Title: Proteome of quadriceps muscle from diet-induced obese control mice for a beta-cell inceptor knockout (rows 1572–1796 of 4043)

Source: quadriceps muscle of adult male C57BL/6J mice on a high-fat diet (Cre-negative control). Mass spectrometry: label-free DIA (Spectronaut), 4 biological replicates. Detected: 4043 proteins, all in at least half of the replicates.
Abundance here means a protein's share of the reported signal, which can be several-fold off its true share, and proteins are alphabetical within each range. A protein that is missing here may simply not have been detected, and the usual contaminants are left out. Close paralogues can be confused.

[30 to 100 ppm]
Acad11 (Acyl-CoA dehydrogenase family member 11) [Q80XL6]; Acadsb (Short/branched chain specific acyl-CoA dehydrogenase, mitochondrial) [Q9DBL1]; Acat2 (Acetyl-CoA acetyltransferase, cytosolic) [Q8CAY6]; Acly (Isoform of Q91V92, ATP-citrate synthase) [Q3V117]; Afg3l1 (Mitochondrial inner membrane m-AAA protease component AFG3L1) [Q920A7]; Akr1b10 (Isoform of G5E895, Aldo_ket_red domain-containing protein) [S4R2G9]; Alg11 (GDP-Man:Man(3)GlcNAc(2)-PP-Dol alpha-1,2-mannosyltransferase) [Q3TZM9]; Amy1 (Alpha-amylase 1) [P00687]; Aox1 (Isoform of O54754, Aldehyde oxidase 1) [G3X8P9]; Aox3 (Aldehyde oxidase 3) [G3X982]; Ap2a2 (AP-2 complex subunit alpha-2) [P17427]; Ap2b1 (AP-2 complex subunit beta) [Q9DBG3]; Apmap (Adipocyte plasma membrane-associated protein) [Q9D7N9]; Arfgap2 (ADP-ribosylation factor GTPase-activating protein 2) [Q99K28]; Asah1 (Acid ceramidase) [Q9WV54].
Asb14 (Ankyrin repeat and SOCS box protein 14) [Q8C6Y6]; Atad3a (ATPase family AAA domain-containing protein 3A) [Q925I1]; Atp1a3 (Sodium/potassium-transporting ATPase subunit alpha-3) [Q6PIC6]; Atp6v1e1 (V-type proton ATPase subunit E 1) [P50518]; Atxn10 (Ataxin-10) [P28658]; Baiap2 (BAR/IMD domain-containing adapter protein 2) [Q8BKX1]; Bcas2 (Pre-mRNA-splicing factor SPF27) [Q9D287]; Bccip (BRCA2 and CDKN1A-interacting protein) [Q9CWI3]; Bckdhb (2-oxoisovalerate dehydrogenase subunit beta, mitochondrial) [Q6P3A8]; Bdh1 (D-beta-hydroxybutyrate dehydrogenase, mitochondrial) [Q80XN0]; Bles03 (UPF0696 protein C11orf68 homolog) [Q8VD62]; Cap1 (Adenylyl cyclase-associated protein 1) [P40124]; Cbr2 (Carbonyl reductase [NADPH] 2) [P08074]; Ccdc91 (Coiled-coil domain-containing protein 91) [Q9D8L5]; Cct7 (T-complex protein 1 subunit eta) [P80313].
CEFIP (Cardiac-enriched FHL2-interacting protein) [D3Z1D3]; Ces1f (Carboxylesterase 1F) [Q91WU0]; Clptm1 (Putative lipid scramblase CLPTM1) [Q8VBZ3]; Clptm1l (Lipid scramblase CLPTM1L) [Q8BXA5]; Clpx (ATP-dependent clpX-like chaperone, mitochondrial) [Q9JHS4]; Cnp (2',3'-cyclic-nucleotide 3'-phosphodiesterase) [P16330]; Copb2 (Coatomer subunit beta') [O55029]; Coq7 (NADPH-dependent 3-demethoxyubiquinone 3-hydroxylase, mitochondrial) [P97478]; Cpne3 (Copine-3) [Q8BT60]; Csnk1d (Casein kinase I isoform delta) [Q9DC28]; Ctnnd1 (Catenin delta-1) [P30999]; Cttn (Isoform of Q60598, SH3 domain-containing protein) [Q921L6]; Cyb5b (Cytochrome b5 type B) [Q9CQX2]; Cyp4b1 (Cytochrome P450 4B1) [Q64462]; Cyth2 (Cytohesin-2) [P63034].
Czib (CXXC motif containing zinc binding protein) [Q8BHG2]; Ddah1 (N(G),N(G)-dimethylarginine dimethylaminohydrolase 1) [Q9CWS0]; Ddx19b (RNA helicase) [Q8BZY3]; Dhrs7 (Dehydrogenase/reductase SDR family member 7) [Q9CXR1]; Dnaja3 (DnaJ homolog subfamily A member 3, mitochondrial) [Q99M87]; Dnajb12 (DnaJ homolog subfamily B member 12) [Q9QYI4]; Dnajc3 (DnaJ homolog subfamily C member 3) [Q91YW3]; Dnase1l1 (Deoxyribonuclease-1-like 1) [Q9D7J6]; Dnm1 (Dynamin-1) [P39053]; Drg1 (Developmentally-regulated GTP-binding protein 1) [P32233]; Dtd2 (D-aminoacyl-tRNA deacylase 2) [Q8BHA3]; Dtna (Dystrobrevin alpha) [Q9D2N4]; Eif2a (Eukaryotic translation initiation factor 2A) [Q8BJW6]; Eif3k (Eukaryotic translation initiation factor 3 subunit K) [Q9DBZ5]; Eif3m (Eukaryotic translation initiation factor 3 subunit M) [Q99JX4].
Elavl1 (ELAV-like protein 1) [P70372]; Emc1 (ER membrane protein complex subunit 1) [Q8C7X2]; Epb41 (Protein 4.1) [P48193]; F12 (Coagulation factor XII) [Q80YC5]; Fam98c (Family with sequence similarity 98, member C) [E9PYD1]; Fetub (Fetuin-B) [Q9QXC1]; Flad1 (FAD synthase) [Q8R123]; Fmo1 (Flavin-containing monooxygenase 1) [P50285]; Fyco1 (FYVE and coiled-coil domain-containing protein 1) [Q8VDC1]; Gapvd1 (GTPase-activating protein and VPS9 domain-containing protein 1) [Q6PAR5]; Gdi1 (Rab GDP dissociation inhibitor alpha) [P50396]; Gdpd1 (Lysophospholipase D GDPD1) [Q9CRY7]; Gfm2 (Ribosome-releasing factor 2, mitochondrial) [Q8R2Q4]; Gfus (GDP-L-fucose synthase) [P23591]; Gramd4 (GRAM domain-containing protein 4) [Q8CB44].
Guk1 (Guanylate kinase) [Q64520]; H3c2 (Histone H3.2) [P84228]; H6pd (GDH/6PGL endoplasmic bifunctional protein) [Q8CFX1]; Hdlbp (Vigilin) [Q8VDJ3]; Hspb3 (Heat shock protein beta-3) [Q9QZ57]; Hypk (Huntingtin-interacting protein K) [Q9CR41]; Iba57 (Iron-sulfur cluster assembly factor IBA57, mitochondrial) [Q8CAK1]; Igfn1 (Immunoglobulin-like and fibronectin type III domain-containing protein 1) [Q3KNY0]; Insr (Insulin receptor) [P15208]; Itgb1bp2 (Integrin beta-1-binding protein 2) [Q9R000]; Itih1 (Inter-alpha-trypsin inhibitor heavy chain H1) [Q61702]; Kif5b (Kinesin-1 heavy chain) [Q61768]; Larp1 (La-related protein 1) [Q6ZQ58]; Lars2 (Probable leucine--tRNA ligase, mitochondrial) [Q8VDC0]; Lasp1 (LIM and SH3 domain protein 1) [Q61792].
Ldhd (Probable D-lactate dehydrogenase, mitochondrial) [Q7TNG8]; Lims1 (LIM and senescent cell antigen-like-containing domain protein 1) [Q99JW4]; Lman2 (Vesicular integral-membrane protein VIP36) [Q9DBH5]; Map1lc3a (Microtubule-associated protein 1 light chain 3 alpha) [Q91VR7]; Mapk12 (Mitogen-activated protein kinase 12) [O08911]; Matr3 (Matrin-3) [Q8K310]; Me1 (NADP-dependent malic enzyme) [P06801]; Mfap5 (Microfibrillar-associated protein 5) [Q9QZJ6]; MGI:1925941 (UPF0598 protein C8orf82 homolog) [Q8VE95]; Mgll (Monoglyceride lipase) [O35678]; Mrc1 (Macrophage mannose receptor 1) [Q61830]; Mrpl18 (Large ribosomal subunit protein uL18m) [Q9CQL5]; Mrpl24 (Large ribosomal subunit protein uL24m) [Q9CQ06]; Mrpl3 (Large ribosomal subunit protein uL3m) [Q99N95]; Mrpl43 (Isoform of Q99N89, L51_S25_CI-B8 domain-containing protein) [Q5RL20].
Mrpl50 (Large ribosomal subunit protein mL50) [Q8VDT9]; Mrps34 (Small ribosomal subunit protein mS34) [Q9JIK9]; Mrps5 (Small ribosomal subunit protein uS5m) [Q99N87]; Msrb2 (Methionine-R-sulfoxide reductase B2, mitochondrial) [Q78J03]; Mtx1 (Metaxin-1) [P47802]; Nadk2 (NAD kinase 2, mitochondrial) [Q8C5H8]; Nae1 (NEDD8-activating enzyme E1 regulatory subunit) [Q8VBW6]; Napg (Gamma-soluble NSF attachment protein) [Q9CWZ7]; Nbas (Neuroblastoma-amplified sequence) [E9Q411]; Ndufaf5 (Arginine-hydroxylase NDUFAF5, mitochondrial) [A2APY7]; Nfu1 (NFU1 iron-sulfur cluster scaffold homolog, mitochondrial) [Q9QZ23]; Nlrx1 (NLR family member X1) [Q3TL44]; Nploc4 (Nuclear protein localization protein 4 homolog) [P60670]; Nudt16 (U8 snoRNA-decapping enzyme) [Q6P3D0]; Oxsr1 (Serine/threonine-protein kinase OSR1) [Q6P9R2].
Pacs2 (Phosphofurin acidic cluster sorting protein 2) [Q3V3Q7]; Pdcl3 (Phosducin-like protein 3) [Q8BVF2]; Pdk1 ([Pyruvate dehydrogenase (acetyl-transferring)] kinase isozyme 1, mitochondrial) [Q8BFP9]; Pecr (Peroxisomal trans-2-enoyl-CoA reductase) [Q99MZ7]; Pigk (GPI-anchor transamidase) [Q9CXY9]; Pigs (GPI-anchor transamidase component PIGS) [Q6PD26]; Plg (Plasminogen) [P20918]; Pmpcb (Mitochondrial-processing peptidase subunit beta) [Q9CXT8]; Preb (Guanine nucleotide-exchange factor SEC12) [Q9WUQ2]; Psma2 (Proteasome subunit alpha type-2) [P49722]; Psmb1 (Proteasome subunit beta type-1) [O09061]; Psmb7 (Proteasome subunit beta type-7) [P70195]; Psmc2 (26S proteasome regulatory subunit 7) [P46471]; Pygl (Glycogen phosphorylase, liver form) [Q9ET01]; Rai14 (Ankycorbin) [Q9EP71].
Rangap1 (Ran GTPase-activating protein 1) [P46061]; Rbbp4 (Histone-binding protein RBBP4) [Q60972]; Rcn2 (Reticulocalbin-2) [Q8BP92]; Rexo2 (Oligoribonuclease, mitochondrial) [Q9D8S4]; Rpl24 (Large ribosomal subunit protein eL24) [Q8BP67]; Rpl29 (Large ribosomal subunit protein eL29) [P47915]; Rpl36a (Large ribosomal subunit protein eL42) [P83882]; S100a10 (Protein S100-A10) [P08207]; Sae1 (SUMO-activating enzyme subunit 1) [Q9R1T2]; Saraf (Store-operated calcium entry-associated regulatory factor) [Q8R3Q0]; Sema3c (Semaphorin-3C) [Q62181]; Septin7 (Isoform of O55131, Septin-7) [E9Q1G8]; Sgcg (Gamma-sarcoglycan) [P82348]; Slc12a2 (Solute carrier family 12 member 2) [P55012]; Smtn (Isoform of Q921U8, Calponin-homology (CH) domain-containing protein) [D3Z3Q3].
Snx2 (Sorting nexin-2) [Q9CWK8]; Sra1 (Steroid receptor RNA activator 1) [Q80VJ2]; Stau1 (Double-stranded RNA-binding protein Staufen homolog 1) [Q9Z108]; Stim2 (Stromal interaction molecule 2) [P83093]; Strn3 (Striatin-3) [Q9ERG2]; Tacc2 (Isoform of Q9JJG0, TACC_C domain-containing protein) [E9Q8T1]; Tagln2 (Transgelin-2) [Q9WVA4]; Tcerg1 (Transcription elongation regulator 1) [Q8CGF7]; Timm10 (Mitochondrial import inner membrane translocase subunit Tim10) [P62073]; Tln2 (Isoform of Q71LX4, Talin-2) [A0A1L1SQ51]; Tma16 (Translation machinery-associated protein 16) [Q9CR02]; Tom1 (Target of Myb1 membrane trafficking protein) [O88746]; Tpp2 (Tripeptidyl-peptidase 2) [Q64514]; Tpr (Nucleoprotein TPR) [F6ZDS4]; Trap1 (Heat shock protein 75 kDa, mitochondrial) [Q9CQN1].
Txnrd1 (Thioredoxin reductase 1, cytoplasmic) [Q9JMH6]; Uaca (Isoform of Q8CGB3, Uveal autoantigen with coiled-coil domains and ankyrin repeats) [A0A0R4J0S7]; Uba1 (Ubiquitin-like modifier-activating enzyme 1) [Q02053]; Ugt2a3 (UDP-glucuronosyltransferase 2A3) [Q8BWQ1]; Vmp1 (Vacuole membrane protein 1) [Q99KU0]; Vps26a (Vacuolar protein sorting-associated protein 26A) [P40336]; Xdh (Xanthine dehydrogenase/oxidase) [Q00519].

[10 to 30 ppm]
2310061I04Rik (Isoform of B8JJ69, RIKEN cDNA 2310061I04 gene) [B8JJ66]; Acox3 (Peroxisomal acyl-coenzyme A oxidase 3) [Q9EPL9]; Aip (AH receptor-interacting protein) [O08915]; Aldh3a2 (Aldehyde dehydrogenase family 3 member A2) [P47740]; Ank3 (Isoform of G5E8K5, Ankyrin-3) [S4R2K9]; Ankrd28 (Serine/threonine-protein phosphatase 6 regulatory ankyrin repeat subunit A) [Q505D1]; Bhmt (Betaine--homocysteine S-methyltransferase 1) [O35490]; Cfh (Complement factor H) [P06909].
Dab2 (Disabled homolog 2) [P98078]; Dap3 (Small ribosomal subunit protein mS29) [Q9ER88]; Dhx9 (ATP-dependent RNA helicase A) [O70133]; Ebp (3-beta-hydroxysteroid-Delta(8),Delta(7)-isomerase) [P70245]; Eif1 (Eukaryotic translation initiation factor 1) [P48024]; Erp29 (Endoplasmic reticulum resident protein 29) [P57759]; Esyt2 (Extended synaptotagmin-2) [Q3TZZ7]; Flot2 (Flotillin-2) [Q60634].
Ganab (Neutral alpha-glucosidase AB) [Q8BHN3]; Gga1 (Isoform of Q8R0H9, ADP-ribosylation factor-binding protein GGA1) [A0A2R8VI72]; Gls (Glutaminase kidney isoform, mitochondrial) [D3Z7P3]; H2-D1 (H-2 class I histocompatibility antigen, D-B alpha chain) [P01899]; Hras (GTPase HRas) [Q61411]; Htatip2 (Protein HTATIP2) [Q9Z2G9]; Igbp1 (Immunoglobulin-binding protein 1) [Q61249]; Igkv8-19 (Isoform of A0A140T8M4, Ig-like domain-containing protein) [A0A140T8M4].
Jph1 (Junctophilin-1) [Q9ET80]; Lancl2 (LanC-like protein 2) [Q9JJK2]; Lmo7 (LIM domain only 7) [E9PYF4]; Lsm14a (Protein LSM14 homolog A) [Q8K2F8]; Luc7l2 (Putative RNA-binding protein Luc7-like 2) [Q7TNC4]; Lxn (Latexin) [P70202]; Mrpl14 (Large ribosomal subunit protein uL14m) [Q9D1I6]; Mterf2 (Transcription termination factor 2, mitochondrial) [Q8BKY8].
Myl2 (Myosin regulatory light chain 2, ventricular/cardiac muscle isoform) [P51667]; Myo6 (Isoform of Q64331, Unconventional myosin-6) [E9Q174]; Nck2 (Cytoplasmic protein NCK2) [O55033]; Nenf (Neudesin) [Q9CQ45]; Pcnt (Pericentrin) [P48725]; Pgm3 (Phosphoacetylglucosamine mutase) [Q9CYR6]; Pigt (GPI-anchor transamidase component PIGT) [Q8BXQ2]; Pitrm1 (Presequence protease, mitochondrial) [Q8K411].
Rrp9 (U3 small nucleolar RNA-interacting protein 2) [Q91WM3]; Saa4 (Serum amyloid A-4 protein) [P31532]; Sec22b (Vesicle-trafficking protein SEC22b) [O08547]; Septin10 (Septin-10) [Q8C650]; Snrpg (Small nuclear ribonucleoprotein G) [P62309]; Sri (Sorcin) [Q6P069]; Tln1 (Talin-1) [P26039]; Tnnt3 (Isoform of Q9QZ47, Troponin T, fast skeletal muscle) [A0A0R4J1A8].
Ube2m (NEDD8-conjugating enzyme Ubc12) [P61082]; Ubl3 (Ubiquitin-like protein 3) [Q9Z2M6]; Uchl1 (Ubiquitin carboxyl-terminal hydrolase isozyme L1) [Q9R0P9]; Usp24 (Ubiquitin carboxyl-terminal hydrolase 24) [B1AY13]; Vars1 (Valine--tRNA ligase) [Q9Z1Q9].